Title: thiC – Phosphomethylpyrimidine synthase, Streptomyces coelicolor

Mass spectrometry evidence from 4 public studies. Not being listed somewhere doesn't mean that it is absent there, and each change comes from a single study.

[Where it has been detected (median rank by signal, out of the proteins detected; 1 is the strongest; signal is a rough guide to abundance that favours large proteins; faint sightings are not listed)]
  cultured cells  #430 of 1900 (4 studies, 55 to 730)

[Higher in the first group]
  Streptomyces coelicolor colonies grown on SFM agar | strain 2H1I vs wild type | 2x (n=3)
  Streptomyces coelicolor colonies grown on SFM agar | strain 9H1A vs wild type | 2.2x (n=3)